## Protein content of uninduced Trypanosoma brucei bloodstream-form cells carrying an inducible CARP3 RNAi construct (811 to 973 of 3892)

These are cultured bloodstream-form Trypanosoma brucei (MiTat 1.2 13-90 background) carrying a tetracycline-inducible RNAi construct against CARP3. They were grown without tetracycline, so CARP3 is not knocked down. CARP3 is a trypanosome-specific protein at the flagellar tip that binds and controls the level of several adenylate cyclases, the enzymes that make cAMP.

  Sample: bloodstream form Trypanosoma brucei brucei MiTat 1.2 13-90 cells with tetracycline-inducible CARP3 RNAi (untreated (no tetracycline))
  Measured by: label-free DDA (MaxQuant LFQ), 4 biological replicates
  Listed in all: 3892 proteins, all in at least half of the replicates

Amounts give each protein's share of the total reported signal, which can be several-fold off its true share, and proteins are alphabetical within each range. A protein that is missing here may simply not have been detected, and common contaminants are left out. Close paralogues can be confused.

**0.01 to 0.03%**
  CFAP44, Cilia- and flagella-associated protein 44
  PRMT7, Protein arginine N-methyltransferase 7
  Tb11.02.5420b, NADPH-cytochrome p450 reductase, putative
  Tb11.v5.0826, expression site-associated gene (ESAG) protein, putative
  Tb927.1.2210, nucleosome assembly protein (NAP), putative
  Tb927.1.3110, soluble N-ethylmaleimide sensitive factor (NSF) attachment protein, putative
  Tb927.1.4050, ser/thr protein phosphatase, putative
  Tb927.1.4280, PDZ domain-containing protein
  Tb927.10.11250, Coiled-coil domain-containing protein 40 homolog
  Tb927.10.11590, nicotinate phosphoribosyltransferase, putative
  Tb927.10.11930, beta-D-hydroxybutyrate dehydrogenase
  Tb927.10.1250, Aminoacyl-tRNA editing domain containing protein, putative
  Tb927.10.12840, mitochondrial carrier protein
  Tb927.10.12940, predicted zinc finger protein
  Tb927.10.14040, vacuolar ATP synthase subunit c, putative
  Tb927.10.14170, aquaglyceroporin 2
  Tb927.10.1420, metallo-peptidase, Clan MG, Family M24
  Tb927.10.14240, N-myristoyltransferase
  Tb927.10.14760, clathrin light chain, putative
  Tb927.10.14810, multiprotein-bridging factor 1, putative
  Tb927.10.14930, Zinc finger CCCH domain-containing protein 39
  Tb927.10.1550, proteasome regulatory non-ATP-ase subunit 5
  Tb927.10.15530, ABC transport system ATP-binding protein, putative
  Tb927.10.1630, atp-binding cassette sub-family e member 1
  Tb927.10.180, ATP synthase F1 subunit gamma protein, putative
  Tb927.10.2380, Tetratricopeptide repeat, putative
  Tb927.10.240, peroxin 14, putative
  Tb927.10.2810, hypothetical protein, conserved
  Tb927.10.2880, Voltage-dependent calcium channel subunit, putative
  Tb927.10.3280, 60S ribosomal proteins L38, putative
  Tb927.10.4940, Nuclear Dbf2-related kinase
  Tb927.10.5300, eukaryotic translation initiation factor 6 (eIF-6), putative
  Tb927.10.5450, ISWI complex protein
  Tb927.10.5950, Serine/threonine-protein kinase NEK17, putative
  Tb927.10.6310, major vault protein, putative
  Tb927.10.6490, KIAA1430 homologue, putative
  Tb927.10.6640, transmembrane emp24 domain-containing protein
  Tb927.10.7060, Nucleoporin NUP96
  Tb927.10.7110, Myo-inositol 1-phosphate synthase
  Tb927.10.8720, CCR4-NOT transcription complex subunit 10, putative
  Tb927.10.8980, hypothetical protein, conserved
  Tb927.10.9430, phosphoribosylpyrophosphate synthetase, putative
  Tb927.10.9740, Regulatory particle triple-A ATPase subunit 6
  Tb927.11.10060, Biotin--acetyl-CoA-carboxylase ligase, putative
  Tb927.11.10510, ubiquinone biosynthesis methyltransferase, putative
  Tb927.11.12410, kinetoplastid kinetochore protein 10
  Tb927.11.12540, leucine-rich repeat protein (LRRP), putative
  Tb927.11.13180, Present in the outer mitochondrial membrane proteome 10
  Tb927.11.14200, ubiquitin-conjugating enzyme CDC34
  Tb927.11.14460, ADP-ribosylation factor GTPase activating protein 1, putative
  Tb927.11.14590, G5-interacting protein
  Tb927.11.14900, coatomer subunit epsilon
  Tb927.11.16970, protein phosphatase 4, putative
  Tb927.11.2130, proteasome regulatory non-ATP-ase subunit 3
  Tb927.11.2490, Unc104-like kinesin, putative
  Tb927.11.2570, hypothetical protein, conserved
  Tb927.11.2670, Nucleoporin NUP59
  Tb927.11.3220, metacaspase
  Tb927.11.3280, Kinesin-13 5, putative
  Tb927.11.330, Myosin-like protein 1
  Tb927.11.3300, Spindle assembly abnormal 4
  Tb927.11.3380, Ran-binding protein 1, putative
  Tb927.11.3760, hypothetical protein
  Tb927.11.3770, Dpy-30 motif containing protein, putative
  Tb927.11.5230, hypothetical protein, conserved
  Tb927.11.5510, dynein light chain p28, axonemal, putative
  Tb927.11.6160, eukaryotic release factor 3, putative
  Tb927.11.6330, 6-phosphogluconolactonase
  Tb927.11.6390, START domain containing protein, putative
  Tb927.11.7270, proteasome beta 3 subunit, putative
  Tb927.11.7350, Histone H2B variant V
  Tb927.11.7780, Mitochondrial import receptor subunit ATOM46
  Tb927.11.8060, SNARE associated Golgi protein, putative
  Tb927.11.9470, ADP-ribosylation factor GTPase activating protein, putative
  Tb927.2.3310, 65 kDa invariant surface glycoprotein
  Tb927.2.3320, 65 kDa invariant surface glycoprotein
  Tb927.2.3880, heterogeneous nuclear ribonucleoproteins F/H homologue
  Tb927.2.450, retrotransposon hot spot protein 4 (RHS4), putative
  Tb927.2.4580
  Tb927.2.470, retrotransposon hot spot protein 4 (RHS4), putative
  Tb927.2.4810, Component of motile flagella 5
  Tb927.2.5800, sedoheptulose-1,7-bisphosphatase
  Tb927.2.6050, beta prime COP protein
  Tb927.2.820, retrotransposon hot spot protein 1 (RHS1), interrupted
  Tb927.3.1200, hypothetical protein, conserved
  Tb927.3.1240, Serine/threonine-protein phosphatase 2A, putative
  Tb927.3.2490, hypothetical protein, conserved
  Tb927.3.3040, Right handed beta helix region, putative
  Tb927.3.3330, heat shock protein 20, putative
  Tb927.3.5540, dynein intermediate chain WDRD34, putative
  Tb927.4.1740, Component of motile flagella 41
  Tb927.4.2110, protein phosphatase 2C, putative
  Tb927.4.3060, hypothetical protein, conserved
  Tb927.4.3620, serine threonine-protein phosphatase PP1, putative
  Tb927.4.4490, multidrug resistance protein E
  Tb927.4.4690, hypothetical protein, conserved
  Tb927.4.4910, 3,2-trans-enoyl-CoA isomerase, mitochondrial precursor, putative
  Tb927.5.1410, 64 kDa invariant surface glycoprotein
  Tb927.5.1730, Ecotin-like protein 4
  Tb927.5.1880, Ecotin-like protein 2
  Tb927.5.2250, META domain/Domain of unknown function (DUF1935), putative
  Tb927.5.2320, Mak10 subunit, NatC N(alpha)-terminal acetyltransferase, putative
  Tb927.5.2330, hypothetical protein, conserved
  Tb927.5.2950, Component of motile flagella 3
  Tb927.5.309b, invariant surface glycoprotein, putative
  Tb927.5.3510, structural maintenance of chromosome 3 , putative
  Tb927.5.950, monothiol glutaredoxin, putative
  Tb927.6.1080, hydroxyacylglutathione hydrolase, putative
  Tb927.6.1660, hypothetical protein, conserved
  Tb927.6.1870, Eukaryotic translation initiation factor 4E-4
  Tb927.6.2090, pdz domain containing protein, putative
  Tb927.6.2230, RGG protein
  Tb927.6.2340, prefoldin subunit, putative
  Tb927.6.2690, ubiquitin carboxyl-terminal hydrolase, putative
  Tb927.6.2720, calcium-binding protein, putative
  Tb927.6.4500, conserved repeat domain containing protein, putative
  Tb927.6.4740, importin-alpha re-exporter protein, putative
  Tb927.6.4970, serine/arginine-rich protein specific kinase SRPK, putative
  Tb927.7.1420, hypothetical protein, conserved
  Tb927.7.1670, Eukaryotic translation initiation factor 4E type 6
  Tb927.7.2170, Nucleolar protein 168
  Tb927.7.2390, Tripartite attachment complex protein 102
  Tb927.7.2400, tyrosyl-tRNA synthetase, putative
  Tb927.7.3040, F-box and WD40 domain containing protein
  Tb927.7.3450, protein I/6
  Tb927.7.4460, von Willebrand factor type A domain containing protein, putative
  Tb927.7.5660, Outer dynein arm docking complex protein 2, putative
  Tb927.7.570, prefoldin, putative
  Tb927.7.6180, hypothetical protein, conserved
  Tb927.7.6260, TPR repeat, putative
  Tb927.7.6440, vesicle transport v-SNARE protein, putative
  Tb927.7.7510, hypothetical protein
  Tb927.7.900, hypothetical protein, conserved
  Tb927.8.1500, hypothetical protein, conserved
  Tb927.8.1570, Uncharacterised protein family (UPF0172), putative
  Tb927.8.1840, Sec7 domain containing protein, putative
  Tb927.8.2050, GDP-mannose pyrophosphorylase
  Tb927.8.3550, mitogen-activated protein kinase 3, putative
  Tb927.8.3690, isocitrate dehydrogenase
  Tb927.8.3840, hypothetical protein, conserved
  Tb927.8.4400, Outer dynein arm docking complex protein 1, putative
  Tb927.8.4640, Component of motile flagella 19
  Tb927.8.4770, small GTP-binding protein Rab18
  Tb927.8.4820, eukaryotic translation initiation factor 4 gamma 3
  Tb927.8.5600, transaldolase, putative
  Tb927.8.650, cation-transporting ATPase, putative
  Tb927.8.730, nucleolar RNA-binding protein, putative
  Tb927.8.7970, hypothetical protein
  Tb927.8.7990, Thioredoxin-like/Protein of unknown function (DUF3638)/Protein of unknown function (DUF3645), putative
  Tb927.9.10890, Regulatory subunit of type II PKA R-subunit, putative
  Tb927.9.11230, calmodulin-like protein, putative
  Tb927.9.11480, Enriched in surface-labeled proteome protein 9
  Tb927.9.11580, glycosomal membrane protein
  Tb927.9.13440, Flagellar Member 5
  Tb927.9.15070, hypothetical protein, conserved
  Tb927.9.15090, cytosolic coat protein, putative
  Tb927.9.1520, hypothetical protein, conserved
  Tb927.9.1850, 60S ribosomal protein L35, putative
  Tb927.9.2590, hypothetical protein, conserved
  Tb927.9.7180, adenosine monophosphate deaminase, putative
  Tb927.9.8450, UMP/CMP kinase
  Tb927.9.9630, TPR repeat/Tetratricopeptide repeat, putative
  Tb927.9.9820, glyceraldehyde-3-phosphate dehydrogenase, putative